== DUF2197 domain-containing protein (SAUSA300_1010) in Staphylococcus aureus ==

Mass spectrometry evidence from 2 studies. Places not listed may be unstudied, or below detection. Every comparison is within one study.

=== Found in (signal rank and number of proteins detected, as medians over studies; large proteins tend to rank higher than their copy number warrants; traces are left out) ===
- cultured cells; no. 840 of 1600 (2 studies, 360 to 1300)

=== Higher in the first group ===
- 16 h vs 3 h of growth — cells of Staphylococcus aureus USA300 LAC grown in TSB — 2× (n=4)
- 16 h vs 3 h of growth — secreted proteins from Staphylococcus aureus USA300 LAC cultures grown in TSB — 2× (n=4)
- growth in milk vs growth on bovine serum — Staphylococcus aureus JE2 (MRSA) cultures grown on agar — 2.2× (n=5)

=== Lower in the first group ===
- growth on bovine serum vs growth on BHI — Staphylococcus aureus JE2 (MRSA) cultures grown on agar — 23× (n=5)
- growth in milk vs growth on BHI — Staphylococcus aureus JE2 (MRSA) cultures grown on agar — 12× (n=5)